Title: Aldo_ket_red domain-containing protein (SAOUHSC_00603), Staphylococcus aureus [Q2G0G6]

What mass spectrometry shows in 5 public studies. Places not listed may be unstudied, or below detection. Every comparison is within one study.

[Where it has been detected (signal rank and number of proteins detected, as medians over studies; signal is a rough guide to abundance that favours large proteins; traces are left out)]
- cultured cells	#560 of 1500 (5 studies, 370 to 870)

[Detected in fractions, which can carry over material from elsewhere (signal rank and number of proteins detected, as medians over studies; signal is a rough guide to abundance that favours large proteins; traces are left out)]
- cultured cells, culture medium	#180 of 800 (1 study)

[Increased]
- 3.13 µM I16 vs DMSO, stationary phase, in Staphylococcus aureus NCTC 8325 cultures in stationary growth phase: 1.7x (n=3)